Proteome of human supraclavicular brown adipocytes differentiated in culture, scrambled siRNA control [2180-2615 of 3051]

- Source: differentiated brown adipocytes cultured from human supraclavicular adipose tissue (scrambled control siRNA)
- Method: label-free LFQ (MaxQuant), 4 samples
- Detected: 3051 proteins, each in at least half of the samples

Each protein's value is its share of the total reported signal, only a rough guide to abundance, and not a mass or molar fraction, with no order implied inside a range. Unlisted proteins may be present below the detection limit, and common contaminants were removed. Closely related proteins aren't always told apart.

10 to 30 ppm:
- AASDHPPT L-aminoadipate-semialdehyde dehydrogenase-phosphopantetheinyl transferase
- ABCB8 Mitochondrial potassium channel ATP-binding subunit
- ABHD15 Protein ABHD15
- ABLIM3 Actin-binding LIM protein 3
- ACOX3 Peroxisomal acyl-coenzyme A oxidase 3
- ACSF3 Malonate--CoA ligase ACSF3, mitochondrial
- ACSS3 Acyl-CoA synthetase short-chain family member 3, mitochondrial
- ADAM17 Disintegrin and metalloproteinase domain-containing protein 17
- ADAMTSL1 ADAMTS-like protein 1
- ADI1 Acireductone dioxygenase
- ADPRS ADP-ribosylhydrolase ARH3
- ADRM1 Proteasomal ubiquitin receptor ADRM1
- AGPAT2 1-acyl-sn-glycerol-3-phosphate acyltransferase beta
- AGTRAP Type-1 angiotensin II receptor-associated protein
- AKT1 RAC-alpha serine/threonine-protein kinase
- ALDH5A1 Succinate-semialdehyde dehydrogenase, mitochondrial
- ALPK3 Alpha-protein kinase 3
- AMPD2 AMP deaminase 2
- ANK2 Ankyrin-2
- ANXA3 Annexin A3
- APOBEC3C DNA dC->dU-editing enzyme APOBEC-3C
- ARF5 ADP-ribosylation factor 5
- ARFGAP2 ADP-ribosylation factor GTPase-activating protein 2
- ARHGAP17 Rho GTPase-activating protein 17
- ARL2 ADP-ribosylation factor-like protein 2
- ARMCX3 Armadillo repeat-containing X-linked protein 3
- ARPC5L Actin-related protein 2/3 complex subunit 5-like protein
- ASMTL Probable bifunctional dTTP/UTP pyrophosphatase/methyltransferase protein
- ATL2 Atlastin-2
- ATP2B1 Plasma membrane calcium-transporting ATPase 1
- ATP6V0A1 V-type proton ATPase 116 kDa subunit a 1
- ATP6V1F V-type proton ATPase subunit F
- ATXN10 Ataxin-10
- AUP1 Lipid droplet-regulating VLDL assembly factor AUP1
- BCAP29 B-cell receptor-associated protein 29
- BCLAF1 Bcl-2-associated transcription factor 1
- BCS1L Mitochondrial chaperone BCS1
- BRCC3 Lys-63-specific deubiquitinase BRCC36
- BUB3 Mitotic checkpoint protein BUB3
- CAB39L Calcium-binding protein 39-like
- CAP2 Adenylyl cyclase-associated protein 2
- CARM1 Histone-arginine methyltransferase CARM1
- CASP3 Caspase-3
- CBX1 Chromobox protein homolog 1
- CBX5 Chromobox protein homolog 5
- CCDC124 Coiled-coil domain-containing protein 124
- CCDC93 Coiled-coil domain-containing protein 93
- CCN1 CCN family member 1
- CDH11 Cadherin-11
- CDH2 Cadherin-2
- CDS2 Phosphatidate cytidylyltransferase 2
- CELF2 CUGBP Elav-like family member 2
- CHCHD4 Mitochondrial intermembrane space import and assembly protein 40
- CHCHD6 MICOS complex subunit MIC25
- CIAO2B Cytosolic iron-sulfur assembly component 2B
- CIAPIN1 Anamorsin
- CLCC1 Chloride channel CLIC-like protein 1
- CLIP1 CAP-Gly domain-containing linker protein 1
- CLMN Calmin
- CLPB Mitochondrial disaggregase
- CLPP ATP-dependent Clp protease proteolytic subunit, mitochondrial
- CLPX ATP-dependent clpX-like chaperone, mitochondrial
- CLUH Clustered mitochondria protein homolog
- CMTM3 CKLF-like MARVEL transmembrane domain-containing protein 3
- COL4A2 Collagen alpha-2(IV) chain
- COPS6 COP9 signalosome complex subunit 6
- CORO2B Coronin-2B
- COX20 Cytochrome c oxidase assembly protein COX20, mitochondrial
- CROCC Rootletin
- CSK Tyrosine-protein kinase CSK
- CUL1 Cullin-1
- CUL4A Cullin-4A
- CYGB Cytoglobin
- DDB2 DNA damage-binding protein 2
- DDX46 Probable ATP-dependent RNA helicase DDX46
- DERL1 Derlin-1
- DES Desmin
- DFFA DNA fragmentation factor subunit alpha
- DHODH Dihydroorotate dehydrogenase (quinone), mitochondrial
- DHRS1 Dehydrogenase/reductase SDR family member 1
- DIAPH1 Protein diaphanous homolog 1
- DMAC1 Distal membrane-arm assembly complex protein 1
- DMAC2L ATP synthase subunit s, mitochondrial
- DNAAF5 Dynein axonemal assembly factor 5
- DNAJC10 DnaJ homolog subfamily C member 10
- DOCK7 Dedicator of cytokinesis protein 7
- DPP9 Dipeptidyl peptidase 9
- DR1 Protein Dr1
- DSP Desmoplakin
- EARS2 Nondiscriminating glutamyl-tRNA synthetase EARS2, mitochondrial
- EHBP1 EH domain-binding protein 1
- EHD3 EH domain-containing protein 3
- EIF2B2 Translation initiation factor eIF2B subunit beta
- EIF4EBP2 Eukaryotic translation initiation factor 4E-binding protein 2
- ELMO2 Engulfment and cell motility protein 2
- EMC2 ER membrane protein complex subunit 2
- EMC7 Endoplasmic reticulum membrane protein complex subunit 7
- EML2 Echinoderm microtubule-associated protein-like 2
- EML3 Echinoderm microtubule-associated protein-like 3
- EML4 Echinoderm microtubule-associated protein-like 4
- ENDOG Endonuclease G, mitochondrial
- EXOC5 Exocyst complex component 5
- FADS1 Acyl-CoA (8-3)-desaturase
- FAM162A Protein FAM162A
- FAS Tumor necrosis factor receptor superfamily member 6
- FCGRT IgG receptor FcRn large subunit p51
- FHIP2A FHF complex subunit HOOK interacting protein 2A
- FMNL2 Formin-like protein 2
- FN3KRP Ketosamine-3-kinase
- FUNDC2 FUN14 domain-containing protein 2
- GFUS GDP-L-fucose synthase
- GIGYF2 GRB10-interacting GYF protein 2
- GIT1 ARF GTPase-activating protein GIT1
- GLTP Glycolipid transfer protein
- GMPPB Mannose-1-phosphate guanylyltransferase catalytic subunit beta
- GMPR2 GMP reductase 2
- GOLGA3 Golgin subfamily A member 3
- GOLIM4 Golgi integral membrane protein 4
- GOPC Golgi-associated PDZ and coiled-coil motif-containing protein
- GPHN Gephyrin
- GPX7 Glutathione peroxidase 7
- GSTZ1 Maleylacetoacetate isomerase
- GTPBP1 GTP-binding protein 1
- GYG1 Glycogenin-1
- HCCS Holocytochrome c-type synthase
- HIKESHI Protein Hikeshi
- IER3IP1 Immediate early response 3-interacting protein 1
- IFT27 Intraflagellar transport protein 27 homolog
- ISG15 Ubiquitin-like protein ISG15
- ITGA6 Integrin alpha-6
- ITM2B Integral membrane protein 2B
- ITPR3 Inositol 1,4,5-trisphosphate-gated calcium channel ITPR3
- JPT1 Jupiter microtubule associated homolog 1
- JPT2 Jupiter microtubule associated homolog 2
- KPNA2 Importin subunit alpha-1
- KPNA6/KPNA5 Importin subunit alpha-7
- LDAH Lipid droplet-associated hydrolase
- LDHD Probable D-lactate dehydrogenase, mitochondrial
- LIMS1 LIM and senescent cell antigen-like-containing domain protein 1
- LIPA Lysosomal acid lipase/cholesteryl ester hydrolase
- LOX Protein-lysine 6-oxidase
- LOXL1 Lysyl oxidase homolog 1
- LPL Lipoprotein lipase
- LSM14A Protein LSM14 homolog A
- LSM6 U6 snRNA-associated Sm-like protein LSm6
- LYAR Cell growth-regulating nucleolar protein
- LYPLAL1 Lysophospholipase-like protein 1
- LZIC Protein LZIC
- MACROH2A2 Core histone macro-H2A.2
- MAIP1 m-AAA protease-interacting protein 1, mitochondrial
- MAN1A1 Mannosyl-oligosaccharide 1,2-alpha-mannosidase IA
- MAN2B2 Epididymis-specific alpha-mannosidase
- MAP4K4 Mitogen-activated protein kinase kinase kinase kinase 4
- MAP7D1 MAP7 domain-containing protein 1
- MAPK1IP1L MAPK-interacting and spindle-stabilizing protein-like
- MARCHF5 E3 ubiquitin-protein ligase MARCHF5
- MBNL1 Muscleblind-like protein 1
- MBOAT7 Membrane-bound acylglycerophosphatidylinositol O-acyltransferase MBOAT7
- MECP2 Methyl-CpG-binding protein 2
- MECR Enoyl-[acyl-carrier-protein] reductase, mitochondrial
- MEDAG Mesenteric estrogen-dependent adipogenesis protein
- MEMO1 Protein MEMO1
- MIEN1 Migration and invasion enhancer 1
- MMAA Methylmalonic aciduria type A protein, mitochondrial
- MMS19 MMS19 nucleotide excision repair protein homolog
- MRE11 Double-strand break repair protein MRE11
- MRPL24 Large ribosomal subunit protein uL24m
- MRPL30 Large ribosomal subunit protein uL30m
- MRPL40 Large ribosomal subunit protein mL40
- MRPL43 Large ribosomal subunit protein mL43
- MRPL47 Large ribosomal subunit protein uL29m
- MRPL53 Large ribosomal subunit protein mL53
- MRPL55 Large ribosomal subunit protein mL55
- MRPL9 Large ribosomal subunit protein bL9m
- MRPS18B Small ribosomal subunit protein mS40
- MRPS2 Small ribosomal subunit protein uS2m
- MRPS34 Small ribosomal subunit protein mS34
- MRPS7 Small ribosomal subunit protein uS7m
- MSRB3 Methionine-R-sulfoxide reductase B3
- MYADM Myeloid-associated differentiation marker
- NCEH1 Neutral cholesterol ester hydrolase 1
- NCK1 SH2/SH3 adapter protein NCK1
- NIPSNAP3A Protein NipSnap homolog 3A
- NMT2 Glycylpeptide N-tetradecanoyltransferase 2
- NOP2 28S rRNA (cytosine(4447)-C(5))-methyltransferase
- NUMBL Numb-like protein
- NUP133 Nuclear pore complex protein Nup133
- NUP160 Nuclear pore complex protein Nup160
- NUP205 Nuclear pore complex protein Nup205
- NUP35 Nucleoporin NUP35
- ODR4 Protein odr-4 homolog
- OGFR Opioid growth factor receptor
- OS9 Protein OS-9
- OSBPL8 Oxysterol-binding protein-related protein 8
- PAWR PRKC apoptosis WT1 regulator protein
- PCNA Proliferating cell nuclear antigen
- PDCD10 Programmed cell death protein 10
- PDCD11 Protein RRP5 homolog
- PDE12 2',5'-phosphodiesterase 12
- PDP1 [Pyruvate dehydrogenase [acetyl-transferring]]-phosphatase 1, mitochondrial
- PFDN1 Prefoldin subunit 1
- PIGK GPI-anchor transamidase
- PIK3C3 Phosphatidylinositol 3-kinase catalytic subunit type 3
- PIP4K2A Phosphatidylinositol 5-phosphate 4-kinase type-2 alpha
- PIP4K2B Phosphatidylinositol 5-phosphate 4-kinase type-2 beta
- PLA2G4A Cytosolic phospholipase A2
- PLD3 5'-3' exonuclease PLD3
- PLEKHF1 Pleckstrin homology domain-containing family F member 1
- PLGRKT Plasminogen receptor (KT)
- PNPT1 Polyribonucleotide nucleotidyltransferase 1, mitochondrial
- PODN Podocan
- POFUT2 GDP-fucose protein O-fucosyltransferase 2
- POLR2H DNA-directed RNA polymerases I, II, and III subunit RPABC3
- PPCS Phosphopantothenate--cysteine ligase
- PPFIBP1 Liprin-beta-1
- PPP1CC Serine/threonine-protein phosphatase PP1-gamma catalytic subunit
- PPP1R18 Phostensin
- PPP1R2/PPP1R2B Protein phosphatase inhibitor 2
- PPP6R3 Serine/threonine-protein phosphatase 6 regulatory subunit 3
- PRKAB2 5'-AMP-activated protein kinase subunit beta-2
- PRKG1 cGMP-dependent protein kinase 1
- PSMB9 Proteasome subunit beta type-9
- PTER N-acetyltaurine hydrolase
- PTPN12 Tyrosine-protein phosphatase non-receptor type 12
- PTPRA Receptor-type tyrosine-protein phosphatase alpha
- PYCR3 Pyrroline-5-carboxylate reductase 3
- QNG1 Queuosine 5'-phosphate N-glycosylase/hydrolase
- RAB31 Ras-related protein Rab-31
- RAB32 Ras-related protein Rab-32
- RAB3GAP1 Rab3 GTPase-activating protein catalytic subunit
- RAB3GAP2 Rab3 GTPase-activating protein non-catalytic subunit
- RAB4A Ras-related protein Rab-4A
- RABEP1 Rab GTPase-binding effector protein 1
- RALB Ras-related protein Ral-B
- RANBP3 Ran-binding protein 3
- RBFOX2 RNA binding protein fox-1 homolog
- RBM25 RNA-binding protein 25
- RBMS1 RNA-binding motif, single-stranded-interacting protein 1
- RCC1 Regulator of chromosome condensation
- RDH13 Retinol dehydrogenase 13
- RETREG3 Reticulophagy regulator 3
- RHOT1 Mitochondrial Rho GTPase 1
- RPF2 Ribosome production factor 2 homolog
- RPL37A Large ribosomal subunit protein eL43
- RRAGA/RRAGB Ras-related GTP-binding protein A
- RTCA RNA 3'-terminal phosphate cyclase
- SART3 Spliceosome associated factor 3, U4/U6 recycling protein
- SDF4 45 kDa calcium-binding protein
- SDHC Succinate dehydrogenase cytochrome b560 subunit, mitochondrial
- SEC16A Protein transport protein Sec16A
- SEC24A Protein transport protein Sec24A
- SEH1L Nucleoporin SEH1
- SEPHS1 Selenide, water dikinase 1
- SEPTIN10 Septin-10
- SERPINB8 Serpin B8
- SERPINE2 Glia-derived nexin
- SERPINF1 Pigment epithelium-derived factor
- SERPING1 Plasma protease C1 inhibitor
- SF3A2 Splicing factor 3A subunit 2
- SF3B5 Splicing factor 3B subunit 5
- SF3B6 Splicing factor 3B subunit 6
- SKIC2 Superkiller complex protein 2
- SLC25A46 Mitochondrial outer membrane protein SLC25A46
- SLC2A4 Solute carrier family 2, facilitated glucose transporter member 4
- SLC30A1 Proton-coupled zinc antiporter SLC30A1
- SMAD3 Mothers against decapentaplegic homolog 3
- SMIM20 Small integral membrane protein 20
- SNAPIN SNARE-associated protein Snapin
- SNX17 Sorting nexin-17
- SON Protein SON
- SORD Sorbitol dehydrogenase
- SPG21 Maspardin
- SRC Proto-oncogene tyrosine-protein kinase Src
- SRSF11 Serine/arginine-rich splicing factor 11
- SRSF6 Serine/arginine-rich splicing factor 6
- SRSF9 Serine/arginine-rich splicing factor 9
- SSH3 Protein phosphatase Slingshot homolog 3
- STAM Signal transducing adapter molecule 1
- STAU1 Double-stranded RNA-binding protein Staufen homolog 1
- STK39 STE20/SPS1-related proline-alanine-rich protein kinase
- STRN3 Striatin-3
- SULT1A1/SULT1A2 Sulfotransferase 1A1
- SUN1 SUN domain-containing protein 1
- TACC1 Transforming acidic coiled-coil-containing protein 1
- TBC1D17 TBC1 domain family member 17
- TBC1D5 TBC1 domain family member 5
- TBC1D9B TBC1 domain family member 9B
- TBK1 Serine/threonine-protein kinase TBK1
- TBRG4 FAST kinase domain-containing protein 4
- TCEA1 Transcription elongation factor A protein 1
- TCEAL4 Transcription elongation factor A protein-like 4
- TCERG1 Transcription elongation regulator 1
- TGFBR3 Transforming growth factor beta receptor type 3
- THUMPD1 THUMP domain-containing protein 1
- TIAL1 Nucleolysin TIAR
- TIMM21 Mitochondrial import inner membrane translocase subunit Tim21
- TIMM9 Mitochondrial import inner membrane translocase subunit Tim9
- TIMMDC1 Complex I assembly factor TIMMDC1, mitochondrial
- TJP1 Tight junction protein 1
- TJP2 Tight junction protein 2
- TM9SF1 Transmembrane 9 superfamily member 1
- TM9SF4 Transmembrane 9 superfamily member 4
- TMEM192 Transmembrane protein 192
- TMEM263 Transmembrane protein 263
- TMEM30A Cell cycle control protein 50A
- TNFAIP2 Tumor necrosis factor alpha-induced protein 2
- TNFAIP8 Tumor necrosis factor alpha-induced protein 8
- TRAPPC3 Trafficking protein particle complex subunit 3
- TRARG1 Trafficking regulator of GLUT4 1
- TRIM47 E3 ubiquitin-protein ligase TRIM47
- TRIR Telomerase RNA component interacting RNase
- TSNAX Translin-associated protein X
- TXLNA Alpha-taxilin
- UACA Uveal autoantigen with coiled-coil domains and ankyrin repeats
- UBLCP1 Ubiquitin-like domain-containing CTD phosphatase 1
- UCHL5 Ubiquitin carboxyl-terminal hydrolase isozyme L5
- VPS33A Vacuolar protein sorting-associated protein 33A
- VPS36 Vacuolar protein-sorting-associated protein 36
- VPS4A Vacuolar protein sorting-associated protein 4A
- VPS53 Vacuolar protein sorting-associated protein 53 homolog
- WDR18 WD repeat-containing protein 18
- ZW10 Centromere/kinetochore protein zw10 homolog

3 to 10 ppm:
- ABRAXAS2 BRISC complex subunit Abraxas 2
- ACAD8 Isobutyryl-CoA dehydrogenase, mitochondrial
- ACAP2 Arf-GAP with coiled-coil, ANK repeat and PH domain-containing protein 2
- ALG2 Alpha-1,3/1,6-mannosyltransferase ALG2
- ARFGAP3 ADP-ribosylation factor GTPase-activating protein 3
- ARHGEF1 Rho guanine nucleotide exchange factor 1
- ARHGEF2 Rho guanine nucleotide exchange factor 2
- ARMC1 Armadillo repeat-containing protein 1
- ARMCX1 Armadillo repeat-containing X-linked protein 1
- ASAP3 Arf-GAP with SH3 domain, ANK repeat and PH domain-containing protein 3
- ATG7 Ubiquitin-like modifier-activating enzyme ATG7
- BORCS5 BLOC-1-related complex subunit 5
- C3 Complement C3
- CCNY Cyclin-Y
- CDK5 Cyclin-dependent kinase 5
- CHMP6 Charged multivesicular body protein 6
- CLASP1 CLIP-associating protein 1
- CMAS N-acylneuraminate cytidylyltransferase
- CNBP CCHC-type zinc finger nucleic acid binding protein
- CNOT2 CCR4-NOT transcription complex subunit 2
- CNTNAP3 Contactin-associated protein-like 3B
- CSTF1 Cleavage stimulation factor subunit 1
- CTIF CBP80/20-dependent translation initiation factor
- DCAKD Dephospho-CoA kinase domain-containing protein
- DDR2 Discoidin domain-containing receptor 2
- DECR2 Peroxisomal 2,4-dienoyl-CoA reductase [(3E)-enoyl-CoA-producing]
- DEGS1 Sphingolipid delta(4)-desaturase DES1
- DIS3 Exosome complex exonuclease RRP44
- DLGAP4 Disks large-associated protein 4
- DUSP23 Dual specificity protein phosphatase 23
- EIF2B5 Translation initiation factor eIF2B subunit epsilon
- EXOC8 Exocyst complex component 8
- EXOG Nuclease EXOG, mitochondrial
- FADS2 Acyl-CoA 6-desaturase
- FAM114A2 Protein FAM114A2
- FDX1 Adrenodoxin, mitochondrial
- FGL2 Fibroleukin
- FKBP15 FK506-binding protein 15
- FLAD1 FAD synthase
- FRMD8 FERM domain-containing protein 8
- FTO Alpha-ketoglutarate-dependent dioxygenase FTO
- FXN Frataxin, mitochondrial
- GLA Alpha-galactosidase A
- GNL1 Guanine nucleotide-binding protein-like 1
- GSTM1 Glutathione S-transferase Mu 1
- GTPBP4 GTP-binding protein 4
- GYG2 Glycogenin-2
- HACD2 Very-long-chain (3R)-3-hydroxyacyl-CoA dehydratase 2
- HBS1L HBS1-like protein
- HMGCS1 Hydroxymethylglutaryl-CoA synthase, cytoplasmic
- HSPA4L Heat shock 70 kDa protein 4L
- HTATIP2 Protein HTATIP2
- HTATSF1 17S U2 SnRNP complex component HTATSF1
- IFIT1 Antiviral innate immune response effector IFIT1
- IFIT3 Interferon-induced protein with tetratricopeptide repeats 3
- ITPR2 Inositol 1,4,5-trisphosphate-gated calcium channel ITPR2
- LBR Delta(14)-sterol reductase LBR
- LRRFIP1 Leucine-rich repeat flightless-interacting protein 1
- LRRFIP2 Leucine-rich repeat flightless-interacting protein 2
- LTBP4 Latent-transforming growth factor beta-binding protein 4
- LZTFL1 Leucine zipper transcription factor-like protein 1
- MAGED2 Melanoma-associated antigen D2
- MAPRE3 Microtubule-associated protein RP/EB family member 3
- MICU2 Calcium uptake protein 2, mitochondrial
- MKRN2 E3 ubiquitin-protein ligase makorin-2
- MMP24OS Protein MMP24OS
- MRPS25 Small ribosomal subunit protein mS25
- MRPS5 Small ribosomal subunit protein uS5m
- MT1X/MT1G/MT2A/… Metallothionein-1X
- MTHFD1L Monofunctional C1-tetrahydrofolate synthase, mitochondrial
- MTHFD2 Bifunctional methylenetetrahydrofolate dehydrogenase/cyclohydrolase, mitochondrial
- MTIF2 Translation initiation factor IF-2, mitochondrial
- MTOR Serine/threonine-protein kinase mTOR
- MTR Methionine synthase
- NEK7 Serine/threonine-protein kinase Nek7
- NPR3 Atrial natriuretic peptide receptor 3
- NUP214 Nuclear pore complex protein Nup214
- NUP54 Nucleoporin p54
- OSGEP tRNA N6-adenosine threonylcarbamoyltransferase
- PANK4 4'-phosphopantetheine phosphatase
- PDLIM2 PDZ and LIM domain protein 2
- PDLIM7 PDZ and LIM domain protein 7
- PELP1 Proline-, glutamic acid- and leucine-rich protein 1
- POLDIP2 Polymerase delta-interacting protein 2
- POLR2C DNA-directed RNA polymerase II subunit RPB3
- PRKD1 Serine/threonine-protein kinase D1
- PRPS2 Ribose-phosphate pyrophosphokinase 2
- PSMB10 Proteasome subunit beta type-10
- PSPH Phosphoserine phosphatase
- RAB22A Ras-related protein Rab-22A
- RBM12 RNA-binding protein 12
- RBM4/RBM4B RNA-binding protein 4
- RBPMS RNA-binding protein with multiple splicing
- RIPK1 Receptor-interacting serine/threonine-protein kinase 1
- RRM2B Ribonucleoside-diphosphate reductase subunit M2 B
- SCAMP1 Secretory carrier-associated membrane protein 1
- SDF2 Stromal cell-derived factor 2
- SERINC1 Serine incorporator 1
- SGCE Epsilon-sarcoglycan
- SNCG Gamma-synuclein
- SNF8 Vacuolar-sorting protein SNF8
- SNX7 Sorting nexin-7
- SRPRA Signal recognition particle receptor subunit alpha
- TMED1 Transmembrane emp24 domain-containing protein 1
- TRAM1 Translocating chain-associated membrane protein 1
- TTC39C Tetratricopeptide repeat protein 39C
- TTC9C Tetratricopeptide repeat protein 9C
- VPS51 Vacuolar protein sorting-associated protein 51 homolog
- WDR77 Methylosome protein WDR77
- WNK1 Serine/threonine-protein kinase WNK1
- XPO7 Exportin-7
- YIPF5 Protein YIPF5
- ZNF207 BUB3-interacting and GLEBS motif-containing protein ZNF207
- ZNF326 DBIRD complex subunit ZNF326